Protein content of human colorectal cancer liver metastasis tissue (1 to 260 of 7029)

Liver metastases from colorectal cancer were surgically resected from patients and stored fresh frozen. Pathologists selected tumour-rich regions away from the surgical margin. Whole tissue pieces were lysed in detergent and digested, and the peptides were measured by label-free data-independent acquisition. The lesions include both metastases found together with the primary tumour and ones that appeared later.

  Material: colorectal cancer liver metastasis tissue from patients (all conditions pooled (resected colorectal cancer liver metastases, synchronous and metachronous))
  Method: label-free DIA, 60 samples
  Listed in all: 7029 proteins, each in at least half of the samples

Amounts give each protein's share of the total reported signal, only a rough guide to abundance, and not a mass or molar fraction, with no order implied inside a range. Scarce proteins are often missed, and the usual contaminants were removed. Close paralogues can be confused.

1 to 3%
symbol	name
ACTA2/ACTC1/ACTG2/…	Actin, aortic smooth muscle
ALB	Albumin
H2BC18/H2BC14/H2BC15/…	Histone H2B type 2-F
HBA1	Hemoglobin subunit alpha
HBB/HBD	Hemoglobin subunit beta

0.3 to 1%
gene_name	name
ANXA2/ANXA2P2	Annexin A2
APOA1	Apolipoprotein A-I
COL1A2	Collagen alpha-2(I) chain
EEF1A1P5/EEF1A1	Putative elongation factor 1-alpha-like 3
ENO1	Alpha-enolase
FABP1	Fatty acid-binding protein, liver
FGB	Fibrinogen beta chain
FTL	Ferritin light chain
H1-5	Histone H1.5
H3-4/H3C15/H3-5/…	Histone H3.1t
H4C1	Histone H4
HNRNPA2B1	Heterogeneous nuclear ribonucleoproteins A2/B1
HSP90AA1	Heat shock protein HSP 90-alpha
HSPA8	Heat shock cognate 71 kDa protein
HSPE1	10 kDa heat shock protein, mitochondrial
IGHG2	Immunoglobulin heavy constant gamma 2
IGKC	Immunoglobulin kappa constant
IGLC3	Immunoglobulin lambda constant 3
KRT18	Keratin, type I cytoskeletal 18
KRT8	Keratin, type II cytoskeletal 8
LDHA	L-lactate dehydrogenase A chain
PFN1	Profilin-1
PGK1	Phosphoglycerate kinase 1
PKM	Pyruvate kinase PKM
PPIA	Peptidyl-prolyl cis-trans isomerase A
RPS27A	Ubiquitin-ribosomal protein eS31 fusion protein
SERPINA1	Alpha-1-antitrypsin
TF	Serotransferrin
TPM4	Tropomyosin alpha-4 chain
TUBA1C/TUBAL3/TUBA1A/…	Tubulin alpha-1C chain
TUBB4B/TUBB/TUBB4A	Tubulin beta-4B chain
TXN	Thioredoxin
VIM	Vimentin

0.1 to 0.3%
gene	protein
ACTBL2	Beta-actin-like protein 2
ACTN4	Alpha-actinin-4
ACTR2	Actin-related protein 2
ACTR3	Actin-related protein 3
ADH1B	All-trans-retinol dehydrogenase [NAD(+)] ADH1B
AHNAK	Neuroblast differentiation-associated protein AHNAK
ALDH1A1	Aldehyde dehydrogenase 1A1
ALDH2/ALDH1A2	Aldehyde dehydrogenase, mitochondrial
ALDOA	Fructose-bisphosphate aldolase A
ANXA1	Annexin A1
ANXA4	Annexin A4
ANXA5	Annexin A5
APOE	Apolipoprotein E
APOH	Beta-2-glycoprotein 1
ARF3/ARF1	ADP-ribosylation factor 3
ARHGDIA	Rho GDP-dissociation inhibitor 1
ARPC4	Actin-related protein 2/3 complex subunit 4
ATP5F1A	ATP synthase F(1) complex subunit alpha, mitochondrial
ATP5F1B	ATP synthase F(1) complex subunit beta, mitochondrial
ATP5MG	ATP synthase F(0) complex subunit g, mitochondrial
BGN	Biglycan
BLVRB	Flavin reductase (NADPH)
C3	Complement C3
CALR	Calreticulin
CANX	Calnexin
CAP1	Adenylyl cyclase-associated protein 1
CEACAM5	Cell adhesion molecule CEACAM5
CES1	Liver carboxylesterase 1
CFL1/CFL2	Cofilin-1
CLIC1	Chloride intracellular channel protein 1
CLU	Clusterin
COL1A1	Collagen alpha-1(I) chain
COL6A2	Collagen alpha-2(VI) chain
COL6A3	Collagen alpha-3(VI) chain
CSTB	Cystatin-B
CTSD	Cathepsin D
EEF2	Elongation factor 2
EIF4A1	Eukaryotic initiation factor 4A-I
FGA	Fibrinogen alpha chain
FGG	Fibrinogen gamma chain
FLNA	Filamin-A
FN1	Fibronectin
GANAB	Neutral alpha-glucosidase AB
GAPDH	Glyceraldehyde-3-phosphate dehydrogenase
GNAI2	Guanine nucleotide-binding protein G(i) subunit alpha-2
GPI	Glucose-6-phosphate isomerase
GSN	Gelsolin
GSTO1	Glutathione S-transferase omega-1
GSTP1	Glutathione S-transferase P
H1-0	Histone H1.0
H2AC14/H2AJ/H2AC25/…	Histone H2A type 1-J
HBD	Hemoglobin subunit delta
HNRNPA3	Heterogeneous nuclear ribonucleoprotein A3
HNRNPC	Heterogeneous nuclear ribonucleoproteins C1/C2
HNRNPD	Heterogeneous nuclear ribonucleoprotein D0
HNRNPK	Heterogeneous nuclear ribonucleoprotein K
HNRNPU	Heterogeneous nuclear ribonucleoprotein U
HP	Haptoglobin
HPX	Hemopexin
HSP90AB1	Heat shock protein HSP 90-beta
HSP90B1	Endoplasmin
HSPA1B/HSPA1L/HSPA1A	Heat shock 70 kDa protein 1B
HSPA5	Endoplasmic reticulum chaperone BiP
HSPA9	Stress-70 protein, mitochondrial
HSPB1	Heat shock protein beta-1
HSPD1	60 kDa heat shock protein, mitochondrial
IDH2	Isocitrate dehydrogenase [NADP], mitochondrial
IGHA2/IGHA1	Immunoglobulin heavy constant alpha 2
IGHM	Immunoglobulin mu heavy chain
LCP1	Plastin-2
LGALS1	Galectin-1
LMNA	Prelamin-A/C
LUM	Lumican
MACROH2A1	Core histone macro-H2A.1
MDH1	Malate dehydrogenase, cytoplasmic
MDH2	Malate dehydrogenase, mitochondrial
MGST2	Microsomal glutathione S-transferase 2
MIF	Macrophage migration inhibitory factor
MPO	Myeloperoxidase
MSN/RDX/EZR	Moesin
MT-CO2	Cytochrome c oxidase subunit 2
MYH9	Myosin-9
MYL12A/MYL12B	Myosin regulatory light chain 12A
MYL6	Myosin light polypeptide 6
MYL9	Myosin regulatory light polypeptide 9
NCL	Nucleolin
ORM1	Alpha-1-acid glycoprotein 1
P4HB	Protein disulfide-isomerase
PDIA3	Protein disulfide-isomerase A3
PDIA6	Protein disulfide-isomerase A6
PEBP1	Phosphatidylethanolamine-binding protein 1
PGAM1	Phosphoglycerate mutase 1
POSTN	Periostin
PPIB	Peptidyl-prolyl cis-trans isomerase B
PRDX1	Peroxiredoxin-1
PRDX3	Thioredoxin-dependent peroxide reductase, mitochondrial
PRDX5	Peroxiredoxin-5, mitochondrial
PRDX6	Peroxiredoxin-6
PRELP	Prolargin
RACK1	Small ribosomal subunit protein RACK1
RAN	GTP-binding nuclear protein Ran
RPL14	Large ribosomal subunit protein eL14
RPL22	Large ribosomal subunit protein eL22
RPL4	Large ribosomal subunit protein uL4
RPL7A	Large ribosomal subunit protein eL8
RPS28	Small ribosomal subunit protein eS28
RPS3	Small ribosomal subunit protein uS3
S100A6	Protein S100-A6
S100A8	Protein S100-A8
S100A9	Protein S100-A9
SERPINA3	Alpha-1-antichymotrypsin
SLC25A3	Solute carrier family 25 member 3
SOD1	Superoxide dismutase [Cu-Zn]
SOD2	Superoxide dismutase [Mn], mitochondrial
TAGLN	Transgelin
TAGLN2	Transgelin-2
TALDO1	Transaldolase
TGFBI	Transforming growth factor-beta-induced protein ig-h3
TGM2	Protein-glutamine gamma-glutamyltransferase 2
TPI1	Triosephosphate isomerase
TPM1	Tropomyosin alpha-1 chain
TPM3	Tropomyosin alpha-3 chain
TRAP1	Heat shock protein 75 kDa, mitochondrial
TTR	Transthyretin
TUBB2A/TUBB2B/TUBB/…	Tubulin beta-2A chain
UBA1	Ubiquitin-like modifier-activating enzyme 1
VAT1	Synaptic vesicle membrane protein VAT-1 homolog
VDAC1	Non-selective voltage-gated ion channel VDAC1
VTN	Vitronectin
YWHAB	14-3-3 protein beta/alpha
YWHAE	14-3-3 protein epsilon
YWHAG	14-3-3 protein gamma
YWHAZ	14-3-3 protein zeta/delta

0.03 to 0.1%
symbol	name
A2M	Alpha-2-macroglobulin
ACTN1	Alpha-actinin-1
AGR2	Anterior gradient protein 2 homolog
AHCY	Adenosylhomocysteinase
ALDOB	Fructose-bisphosphate aldolase B
ANXA6	Annexin A6
ARF4	ADP-ribosylation factor 4
ARHGDIB	Rho GDP-dissociation inhibitor 2
ATP1A1	Sodium/potassium-transporting ATPase subunit alpha-1
ATP1B1	Sodium/potassium-transporting ATPase subunit beta-1
C9	Complement component C9
CA1	Carbonic anhydrase 1
CALD1	Caldesmon
CAPG	Macrophage-capping protein
CAT	Catalase
CCT8	T-complex protein 1 subunit theta
CLTC/CLTCL1	Clathrin heavy chain 1
CNDP2	Cytosolic non-specific dipeptidase
COL14A1	Collagen alpha-1(XIV) chain
COL6A1	Collagen alpha-1(VI) chain
COX4I1	Cytochrome c oxidase subunit 4 isoform 1, mitochondrial
CP	Ceruloplasmin
CS	Citrate synthase, mitochondrial
CTSB	Cathepsin B
DDX39B/DDX39A	Spliceosome RNA helicase DDX39B
EEF1G	Elongation factor 1-gamma
FLNB	Filamin-B
GC	Vitamin D-binding protein
GDI2	Rab GDP dissociation inhibitor beta
GNB1/GNB2	Guanine nucleotide-binding protein G(I)/G(S)/G(T) subunit beta-1
GOT2	Aspartate aminotransferase, mitochondrial
GPNMB	Transmembrane glycoprotein NMB
GSTK1	Glutathione S-transferase kappa 1
HADHB	Trifunctional enzyme subunit beta, mitochondrial
HMGCS2	Hydroxymethylglutaryl-CoA synthase, mitochondrial
HNRNPA1	Heterogeneous nuclear ribonucleoprotein A1
HNRNPM	Heterogeneous nuclear ribonucleoprotein M
IGKV3-20	Immunoglobulin kappa variable 3-20
IGKV3D-7/IGKV3-15	Immunoglobulin kappa variable 3D-7
LASP1	LIM and SH3 domain protein 1
LDHB	L-lactate dehydrogenase B chain
LGALS4	Galectin-4
LTF	Lactotransferrin
MVP	Major vault protein
NME1	Nucleoside diphosphate kinase A
NPM1	Nucleophosmin
PARK7	Parkinson disease protein 7
PCBP1	Poly(rC)-binding protein 1
PDIA4	Protein disulfide-isomerase A4
PDLIM1	PDZ and LIM domain protein 1
PGD	6-phosphogluconate dehydrogenase, decarboxylating
PLEC	Plectin
PLG	Plasminogen
PRDX2	Peroxiredoxin-2
PSME1	Proteasome activator complex subunit 1
RAB11A/RAB11B	Ras-related protein Rab-11A
RAB15	Ras-related protein Rab-15
RAB1B/RAB1A	Ras-related protein Rab-1B
RPL11	Large ribosomal subunit protein uL5
RPL12	Large ribosomal subunit protein uL11
RPL18	Large ribosomal subunit protein eL18
RPL27A	Large ribosomal subunit protein uL15
RPL6	Large ribosomal subunit protein eL6
RPN1	Dolichyl-diphosphooligosaccharide--protein glycosyltransferase subunit 1
RPS13	Small ribosomal subunit protein uS15
RPS14	Small ribosomal subunit protein uS11
RPS16	Small ribosomal subunit protein uS9
RPS18	Small ribosomal subunit protein uS13
RPS25	Small ribosomal subunit protein eS25
RPS6	Small ribosomal subunit protein eS6
RPS8	Small ribosomal subunit protein eS8
RPS9	Small ribosomal subunit protein uS4
RPSA	Small ribosomal subunit protein uS2
SLC4A1	Band 3 anion transport protein
SORD	Sorbitol dehydrogenase
SQOR	Sulfide:quinone oxidoreductase, mitochondrial
SUB1	Activated RNA polymerase II transcriptional coactivator p15
TKT	Transketolase
TNC	Tenascin
TRIM28	Transcription intermediary factor 1-beta
TUFM	Elongation factor Tu, mitochondrial
UQCRC2	Cytochrome b-c1 complex subunit 2, mitochondrial
VCP	Transitional endoplasmic reticulum ATPase
VDAC2	Non-selective voltage-gated ion channel VDAC2
VDAC3	Non-selective voltage-gated ion channel VDAC3
WDR1	WD repeat-containing protein 1
XRCC6	X-ray repair cross-complementing protein 6
YWHAH	14-3-3 protein eta
YWHAQ	14-3-3 protein theta

Epithelial keratins 8 and 18 of the carcinoma cells rank high, alongside vimentin and type I collagen from the stroma. Albumin, haemoglobin, immunoglobulins, transferrin and haptoglobin reflect blood and plasma held in the resected tissue. Apolipoprotein A-I, alpha-1-antitrypsin and liver-type fatty acid-binding protein point to some surrounding liver, although the latter is also made by intestinal epithelium. The 60 specimens come from 51 patients, so some are repeat lesions from the same person.